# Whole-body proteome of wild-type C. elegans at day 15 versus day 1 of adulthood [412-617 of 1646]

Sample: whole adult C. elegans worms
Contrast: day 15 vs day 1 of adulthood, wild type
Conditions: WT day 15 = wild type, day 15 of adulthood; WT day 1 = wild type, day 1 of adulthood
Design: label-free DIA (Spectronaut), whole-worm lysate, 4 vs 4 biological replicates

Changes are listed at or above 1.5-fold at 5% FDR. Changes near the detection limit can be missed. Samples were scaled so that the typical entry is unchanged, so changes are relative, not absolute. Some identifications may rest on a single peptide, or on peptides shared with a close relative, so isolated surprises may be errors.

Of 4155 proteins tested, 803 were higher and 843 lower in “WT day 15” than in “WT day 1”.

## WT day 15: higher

| gene name | protein id | protein | fold | same direction in |
| --- | --- | --- | --- | --- |
| swm-1 | Q18158 | Serine protease inhibitor swm-1 | 3.6× | 4/4 |
| ttr-32 | Q95Y92 | TransThyretin-Related family domain | 3.5× | 4/4 |
| CELE_T10B10.3 | Q22368 | RUN domain-containing protein | 3.5× | 4/4 |
| CELE_F17C11.7 | Q19518 | Phosphatidylinositol glycan, class T | 3.5× | 3/3 |
| ztf-4 | Q9TZI2 | Zinc finger putative Transcription Factor family | 3.5× | 4/4 |
| hpo-6 | Q95Y17 | CUB_2 domain-containing protein | 3.5× | 4/4 |
| C36C5.5 | O16405 | T20D4.11-like domain-containing protein | 3.5× | 4/4 |
| lea-1 | F5GUH5 | Plant Late Embryo Abundant (LEA) related | 3.5× | 4/4 |
| CELE_M60.4 | Q7Z2A6 | MARVEL domain-containing protein | 3.5× | 4/4 |
| ssp-35 | Q20815 | Sperm Specific family, class P | 3.5× | 4/4 |
| CELE_T24B8.2 | Q22718 | Charged multivesicular body protein 7 | 3.5× | 4/4 |
| pkn-1 | G5EFX2 | Protein Kinase N (PKN) homolog | 3.4× | 4/4 |
| eat-17 | S6F527 | Rab GTPase-activating protein eat-17 | 3.4× | 2/2 |
| CELE_Y47D3A.13 | Q9U2C8 | DUF4349 domain-containing protein | 3.4× | 4/4 |
| cex-1 | Q10131 | Calexcitin-1 | 3.4× | 4/4 |
| B0546.5 | O44442 | G_PROTEIN_RECEP_F1_2 domain-containing protein | 3.4× | 3/3 |
| kbp-2 | Q8MNT1 | KNL (Kinetochore null) Binding Protein | 3.4× | 4/4 |
| CELE_ZK970.7 | Q23683 | SXP/RAL-2 family protein Ani s 5-like cation-binding domain-containing protein | 3.4× | 4/4 |
| srp-1 | G5EE40 | Serine or cysteine protease inhibitor | 3.4× | 4/4 |
| sid-5 | Q19443 | Systemic RNA interference defective protein 5 | 3.4× | 4/4 |
| pqn-41 | C7IVR4 | Polyglutamine-repeat protein pqn-41 | 3.4× | 2/2 |
| hcp-2 | Q22257 | HoloCentric chromosome binding Protein | 3.4× | 4/4 |
| mpdu-1 | Q20157 | Mannose-P-dolichol utilization defect 1 protein homolog | 3.4× | 4/4 |
| zmp-3 | G5EBU3 | Matrix metalloproteinase-C | 3.4× | 4/4 |
| cht-1 | Q11174 | Probable endochitinase | 3.3× | 4/4 |
| lin-37 | Q23482 | Uncharacterized protein | 3.3× | 4/4 |
| lec-5 | G5EFI4 | Galectin | 3.3× | 4/4 |
| gba-3 | G5ECR8 | Putative glucosylceramidase 3 | 3.3× | 4/4 |
| CELE_F17C8.3 | Q19527 | F-box domain-containing protein | 3.3× | 3/3 |
| numr-2 | Q19209 | NUclear localized Metal Responsive | 3.3× | 4/4 |
| C07D10.5 | Q17780 | PAP-associated domain-containing protein | 3.3× | 2/2 |
| CELE_F17E9.4 | O61522 | TransThyretin-Related family domain | 3.3× | 4/4 |
| set-9 | O44498 | Histone-lysine N-methyltransferase set-9 | 3.3× | 4/4 |
| C08E8.4 | G5EFJ3 | NADAR domain-containing protein | 3.3× | 4/4 |
| CELE_F25H9.6 | P91988 | Flavoprotein domain-containing protein | 3.3× | 2/2 |
| CELE_M01H9.3 | Q95ZL3 | Expressed conserved protein | 3.3× | 4/4 |
| vab-10 | A0A1N7SYP3 | Microtubule-actin cross-linking factor 1 | 3.3× | 4/4 |
| ttc-37 | Q9BKR2 | TeTratriCopeptide repeat domain protein related | 3.3× | 3/3 |
| igcm-3 | A7LPD6 | ImmunoGlobulin-like Cell adhesion Molecule family | 3.3× | 4/4 |
| CELE_K08C7.6 | G5EBP0 | GLPGLI family protein | 3.3× | 4/4 |
| CELE_F13H8.11 | Q95QL1 | Lipase_GDSL domain-containing protein | 3.2× | 4/4 |
| ctl-3 | Q8MYL7 | Catalase | 3.2× | 4/4 |
| col-8 | P18833 | Cuticle collagen 8 | 3.2× | 3/3 |
| CELE_Y22D7AR.10 | Q9BKX4 | Toxin | 3.2× | 4/4 |
| CELE_ZK822.2 | Q23614 | SXP/RAL-2 family protein Ani s 5-like cation-binding domain-containing protein | 3.2× | 4/4 |
| tps-1 | Q7YZT6 | Alpha,alpha-trehalose-phosphate synthase [UDP-forming] 1 | 3.2× | 4/4 |
| mage-1 | O01549 | Melanoma-Associated-antiGEn homolog | 3.2× | 4/4 |
| CELE_K07C11.3 | Q21267 | NTR domain-containing protein | 3.2× | 4/4 |
| CELE_F54F7.3 | Q20790 | DUF19 domain-containing protein | 3.2× | 4/4 |
| cdc-48.3 | Q21222 | ATPase family protein 2 homolog | 3.1× | 4/4 |
| CELE_ZK973.9 | Q9N4L9 | SS18 N-terminal domain-containing protein | 3.1× | 4/4 |
| CELE_F52E4.5 | Q20675 | Fucose-specific lectin | 3.1× | 4/4 |
| icln-1 | G5EFZ5 | ICLN (ICLn) ion channel homolog | 3.1× | 4/4 |
| CELE_T28C6.7 | C6KRI9 | Kinesin motor domain-containing protein | 3.1× | 4/4 |
| CELE_Y71H2B.4 | Q9N4F0 | Lipoprotein | 3.1× | 4/4 |
| nra-1 | Q9XUB9 | Nicotinic receptor-associated protein 1 | 3.1× | 4/4 |
| inx-2 | Q9U3K5 | Innexin-2 | 3.1× | 3/3 |
| fbxa-76 | Q2WF62 | F-box A protein | 3.1× | 3/3 |
| CELE_E04F6.4 | Q19056 | PLD phosphodiesterase domain-containing protein | 3.1× | 4/4 |
| ttr-42 | A2V8C3 | TransThyretin-Related family domain | 3.1× | 4/4 |
| W03G11.3 | P49713 | Putative alpha-L-fucosidase | 3× | 4/4 |
| C34H4.1 | O45144 | Amine oxidase | 3× | 4/4 |
| spch-1 | Q17626 | SPerm CHromatin enriched | 3× | 4/4 |
| vit-6 | P18948 | Vitellogenin-6 | 3× | 4/4 |
| CELE_Y7A9A.1 | O18256 | Gamma-glutamyltranspeptidase 1 | 3× | 3/3 |
| CELE_Y67H2A.2 | Q2HQK0 | Kelch domain-containing protein 10 | 3× | 4/4 |
| dpy-28 | Q9U2M1 | Condensin complex subunit 1 | 3× | 3/3 |
| CELE_K02B7.3 | A5Z2W7 | Phage protein | 3× | 4/4 |
| ugt-29 | H2L0C9 | UDP-GlucuronosylTransferase | 3× | 4/4 |
| rme-6 | Q9GYH7 | Receptor-mediated endocytosis protein 6 | 3× | 4/4 |
| icp-1 | G5EE37 | InCenP homolog | 3× | 4/4 |
| sem-5 | P29355 | Sex muscle abnormal protein 5 | 3× | 4/4 |
| cpin-1 | Q20166 | CyPIN (Guanine aminohydrolase) homolog | 3× | 4/4 |
| vit-2 | P05690 | Vitellogenin-2 | 3× | 4/4 |
| bmk-1 | G5ECF4 | Kinesin-like protein | 3× | 4/4 |
| Y92H12BR.3 | Q9BPN8 | Uncharacterized protein Y92H12BR.3 | 2.9× | 4/4 |
| CELE_F44E7.9 | O16254 | Rab5-interacting protein | 2.9× | 4/4 |
| Y67D2.5 | Q9BKR0 | N-acetyltransferase 9-like protein | 2.9× | 2/2 |
| air-1 | G5EDL3 | Aurora/Ipl1 Related kinase | 2.9× | 4/4 |
| npp-2 | Q22078 | Nuclear Pore complex Protein | 2.9× | 4/4 |
| gut-2 | E1B6V1 | U6 snRNA-associated Sm-like protein LSm2 | 2.9× | 4/4 |
| wwp-1 | Q9N2Z7 | E3 ubiquitin-protein ligase wwp-1 | 2.9× | 4/4 |
| unc-82 | H2KYA5 | Protein kinase domain-containing protein | 2.9× | 4/4 |
| CELE_T19D12.4 | O76836 | VWFA domain-containing protein | 2.9× | 4/4 |
| lbp-2 | Q20224 | Fatty acid-binding protein homolog 2 | 2.9× | 4/4 |
| chat-1 | H2L0H3 | CDC50 family protein chat-1 | 2.9× | 4/4 |
| CELE_Y71H2AM.20 | Q9BL35 | Serine/threonine-protein phosphatase 2A activator | 2.9× | 4/4 |
| clec-266 | H2KZ06 | C-type LECtin | 2.9× | 4/4 |
| gpch-1 | Q21827 | G patch domain-containing protein 1 homolog | 2.9× | 4/4 |
| clec-62 | O45440 | C-type LECtin | 2.8× | 4/4 |
| CELE_D1086.11 | C6KRN4 | DUF19 domain-containing protein | 2.8× | 4/4 |
| unc-59 | Q9U334 | Septin | 2.8× | 4/4 |
| CELE_T05F1.9 | Q9XUR3 | F-box associated domain-containing protein | 2.8× | 4/4 |
| lmtr-2 | Q9N2U6 | Ragulator complex protein LAMTOR2 homolog | 2.8× | 4/4 |
| C02F12.5 | Q11101 | BPTI/Kunitz inhibitor domain-containing protein C02F12.5 | 2.8× | 4/4 |
| ric-4 | O62414 | Synaptosomal-associated protein | 2.8× | 4/4 |
| hpo-31 | Q93795 | CCA tRNA nucleotidyltransferase 1, mitochondrial | 2.8× | 4/4 |
| B0041.8 | Q95R19 | Plus3 domain-containing protein | 2.8× | 4/4 |
| raga-1 | Q22743 | RAs-related GTP-binding protein A | 2.8× | 4/4 |
| CELE_H17B01.2 | O61209 | Collagen alpha-5(IV) chain | 2.8× | 4/4 |
| scav-3 | Q9XTT3 | SCAVenger receptor (CD36 family) related | 2.8× | 4/4 |
| hsp-12.3 | Q20164 | Heat Shock Protein | 2.8× | 4/4 |
| tag-225 | Q21265 | Putative metalloproteinase inhibitor tag-225 | 2.8× | 4/4 |

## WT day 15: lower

| symbol | accession | name | fold | same direction in |
| --- | --- | --- | --- | --- |
| clec-150 | O44871 | C-type LECtin | 3.3× | 2/2 |
| nas-20 | Q22396 | Zinc metalloproteinase nas-20 | 3.3× | 4/4 |
| rpl-19 | O02639 | Large ribosomal subunit protein eL19 | 3.3× | 4/4 |
| CELE_T06E6.1 | O45757 | WD repeat-containing protein 74 | 3.3× | 4/4 |
| CELE_T12B3.3 | Q9UAW8 | GP-PDE domain-containing protein | 3.3× | 4/4 |
| CELE_F10C1.9 | A0A078BPH9 | Lamin | 3.3× | 3/3 |
| rps-11 | Q20206 | Ribosomal Protein, Small subunit | 3.3× | 4/4 |
| CELE_F11C1.5 | Q19346 | VWFA domain-containing protein | 3.2× | 2/2 |
| ima-3 | Q19969 | Importin subunit alpha-3 | 3.2× | 4/4 |
| C34C12.8 | Q18421 | GrpE protein homolog, mitochondrial | 3.2× | 4/4 |
| rps-13 | P51404 | Small ribosomal subunit protein uS15 | 3.2× | 4/4 |
| mrpl-32 | Q04907 | Large ribosomal subunit protein bL32m | 3.2× | 4/4 |
| CELE_ZK813.2 | Q23605 | Neuropeptide-Like Protein | 3.2× | 3/3 |
| aagr-4 | O17352 | Acid Alpha Glucosidase Relate | 3.2× | 3/3 |
| rps-25 | P52821 | Small ribosomal subunit protein eS25 | 3.2× | 4/4 |
| rps-4 | Q9N3X2 | Small ribosomal subunit protein eS4 | 3.2× | 4/4 |
| acs-5 | Q9XWD1 | Fatty Acid CoA Synthetase family | 3.2× | 4/4 |
| vgln-1 | Q17832 | ViGiLN homolog | 3.2× | 4/4 |
| CELE_W06A7.2 | Q23186 | Uncharacterized protein | 3.2× | 4/4 |
| rpl-3 | P50880 | Large ribosomal subunit protein uL3 | 3.2× | 4/4 |
| rrsr-1 | Q9XVT0 | Ribosome biogenesis regulatory protein homolog | 3.2× | 4/4 |
| asp-3 | P55956 | Aspartic protease 3 | 3.2× | 4/4 |
| ech-5 | O45106 | Enoyl-CoA Hydratase | 3.1× | 4/4 |
| mrpl-37 | O18199 | Mitochondrial Ribosomal Protein, Large | 3.1× | 4/4 |
| trap-1 | Q95XT5 | TRanslocon-Associated Protein | 3.1× | 4/4 |
| mct-6 | O17328 | MonoCarboxylate Transporter family | 3.1× | 4/4 |
| abcf-1 | Q19554 | ABC transporter, class F | 3.1× | 4/4 |
| rpl-35A | P49180 | Large ribosomal subunit protein eL33 | 3.1× | 4/4 |
| rpl-22 | P52819 | Large ribosomal subunit protein eL22 | 3.1× | 4/4 |
| rps-15 | Q9XVP0 | Small ribosomal subunit protein uS19 | 3.1× | 4/4 |
| rpl-9 | Q95Y90 | Large ribosomal subunit protein uL6 | 3.1× | 4/4 |
| ugt-62 | Q21603 | UDP-glucuronosyltransferase | 3.1× | 4/4 |
| hpo-8 | O17040 | Very-long-chain (3R)-3-hydroxyacyl-CoA dehydratase hpo-8 | 3.1× | 4/4 |
| rps-19 | O18650 | Small ribosomal subunit protein eS19 | 3.1× | 4/4 |
| cchl-1 | P53703 | Probable holocytochrome-c-type synthase | 3.1× | 4/4 |
| asg-2 | Q18803 | Probable ATP synthase subunit g 2, mitochondrial | 3.1× | 4/4 |
| pmt-2 | Q22993 | Phosphoethanolamine N-methyltransferase 2 | 3.1× | 4/4 |
| elo-3 | P49191 | Putative fatty acid elongase 3 | 3.1× | 3/3 |
| rsp-1 | Q23121 | Probable splicing factor, arginine/serine-rich 1 | 3.1× | 4/4 |
| tnt-3 | B9WRS6 | TropoNin T | 3.1× | 4/4 |
| his-3 | P09588 | Histone H2A | 3× | 4/4 |
| CELE_F57F5.1 | Q20950 | Peptidase C1A papain C-terminal domain-containing protein | 3× | 4/4 |
| rpl-15 | P91374 | Large ribosomal subunit protein eL15 | 3× | 4/4 |
| CELE_Y54G11A.17 | C0Z3L6 | L51_S25_CI-B8 domain-containing protein | 3× | 3/3 |
| sucl-1 | P53596 | Succinate--CoA ligase [ADP/GDP-forming] subunit alpha, mitochondrial | 3× | 4/4 |
| rpl-13A | Q27389 | Large ribosomal subunit protein uL13 | 3× | 4/4 |
| acp-6 | Q9GUF2 | ACid Phosphatase family | 3× | 4/4 |
| fbp-1 | G5EBJ7 | Fructose-1,6-BiPhosphatase | 3× | 4/4 |
| aqp-1 | Q8IG23 | AQuaPorin or aquaglyceroporin related | 3× | 4/4 |
| rpb-6 | Q17684 | Probable DNA-directed RNA polymerases I, II, and III subunit RPABC2 | 3× | 4/4 |
| fbxb-90 | Q2V079 | F-box B protein | 3× | 2/2 |
| CELE_Y37B11A.3 | Q9BKQ2 | Citrate transport protein | 3× | 2/2 |
| aco-1 | Q23500 | Cytoplasmic aconitate hydratase | 3× | 4/4 |
| dpy-18 | Q10576 | Prolyl 4-hydroxylase subunit alpha-1 | 3× | 4/4 |
| phy-2 | Q20065 | Prolyl 4-hydroxylase subunit alpha-2 | 2.9× | 4/4 |
| CELE_W01D2.1 | O62388 | Ribosomal protein L37 | 2.9× | 4/4 |
| rps-30 | Q18231 | 40S ribosomal protein S30 | 2.9× | 4/4 |
| nduf-6 | Q19724 | Probable NADH dehydrogenase [ubiquinone] iron-sulfur protein 6, mitochondrial | 2.9× | 4/4 |
| CELE_F13H10.8 | Q1ZXU7 | Small subunit of serine palmitoyltransferase | 2.9× | 2/2 |
| gfm-1 | Q9XV52 | Elongation factor G, mitochondrial | 2.9× | 4/4 |
| ech-7 | Q9NEZ8 | Enoyl-CoA Hydratase | 2.9× | 4/4 |
| asp-14 | Q94271 | ASpartyl Protease | 2.9× | 4/4 |
| CELE_T12D8.9 | G5EBU8 | Protein PFC0760c-like | 2.9× | 4/4 |
| C46G7.2 | O02141 | Uncharacterized protein | 2.9× | 4/4 |
| F56F10.1 | P90893 | Putative serine protease F56F10.1 | 2.9× | 4/4 |
| CELE_Y16B4A.2 | K8ESM2 | Carboxypeptidase | 2.9× | 4/4 |
| rpl-36 | P49181 | Large ribosomal subunit protein eL36 | 2.9× | 4/4 |
| CELE_W01B11.6 | O45017 | Thioredoxin domain-containing protein | 2.9× | 3/3 |
| mrps-5 | Q93425 | Small ribosomal subunit protein uS5m | 2.8× | 4/4 |
| fkb-5 | P91180 | Peptidylprolyl isomerase | 2.8× | 4/4 |
| rsp-2 | Q23120 | Probable splicing factor, arginine/serine-rich 2 | 2.8× | 4/4 |
| gld-1 | Q17339 | Female germline-specific tumor suppressor gld-1 | 2.8× | 4/4 |
| rps-3A | P48154 | Small ribosomal subunit protein eS1 | 2.8× | 4/4 |
| rps-2 | P51403 | Small ribosomal subunit protein uS5 | 2.8× | 4/4 |
| sams-1 | O17680 | Probable S-adenosylmethionine synthase 1 | 2.8× | 4/4 |
| xhd-1 | O17892 | xanthine dehydrogenase | 2.8× | 4/4 |
| elo-1 | G5EEE5 | Long chain fatty acid elongase 1 | 2.8× | 4/4 |
| hpo-19 | O16521 | NADH-cytochrome b5 reductase | 2.8× | 4/4 |
| paic-1 | Q10457 | Probable multifunctional protein ADE2 | 2.8× | 4/4 |
| nuo-3 | O18236 | NADH Ubiquinone Oxidoreductase | 2.8× | 4/4 |
| ssp-16 | P91499 | Sperm-specific class P protein 16 | 2.8× | 2/2 |
| utp-20 | Q19545 | UTP small subunit (SSU) processome component homolog | 2.8× | 3/3 |
| CELE_F20A1.1 | Q19615 | Secreted protein | 2.7× | 4/4 |
| rps-22 | O17218 | Ribosomal Protein, Small subunit | 2.7× | 4/4 |
| C01B10.11 | Q3Y3Z9 | DUF7596 domain-containing protein | 2.7× | 4/4 |
| CELE_F35D11.4 | Q20034 | CYTH domain-containing protein | 2.7× | 4/4 |
| CELE_F29C4.2 | O76367 | Mitochondrial cytochrome c oxidase subunit VIc/VIIs domain-containing protein | 2.7× | 4/4 |
| gst-13 | Q22814 | Glutathione S-Transferase | 2.7× | 4/4 |
| mai-1 | P37209 | ATPase inhibitor mai-1, mitochondrial | 2.7× | 4/4 |
| B0272.3 | P41938 | Probable 3-hydroxyacyl-CoA dehydrogenase B0272.3 | 2.7× | 4/4 |
| ndub-2 | Q20412 | Probable NADH dehydrogenase [ubiquinone] 1 beta subcomplex subunit 2, mitochondrial | 2.7× | 4/4 |
| gly-8 | O45293 | Probable N-acetylgalactosaminyltransferase 8 | 2.7× | 4/4 |
| rpl-18A | O44480 | Large ribosomal subunit protein eL20 | 2.7× | 4/4 |
| ctsa-4.1 | Q09991 | Serine carboxypeptidase ctsa-4.1 | 2.7× | 4/4 |
| mboa-3 | G5EC53 | Lysophospholipid acyltransferase | 2.7× | 2/2 |
| tkt-1 | O17759 | TransKeTolase homolog | 2.7× | 4/4 |
| rpl-7 | O01802 | Large ribosomal subunit protein uL30 | 2.7× | 4/4 |
| ilys-3 | O76357 | Invertebrate-type lysozyme 3 | 2.7× | 4/4 |
| ncx-1 | G5EF08 | Na/Ca eXchangers | 2.7× | 4/4 |
| gst-38 | O45451 | Glutathione S-Transferase | 2.7× | 4/4 |
| pdi-2 | Q17770 | Protein disulfide-isomerase 2 | 2.7× | 4/4 |
| pqn-53 | Q21793 | Prion-like-(Q/N-rich)-domain-bearing protein | 2.7× | 4/4 |
| C14F11.6 | Q17993 | dTDP-4-dehydrorhamnose 3,5-epimerase | 2.7× | 4/4 |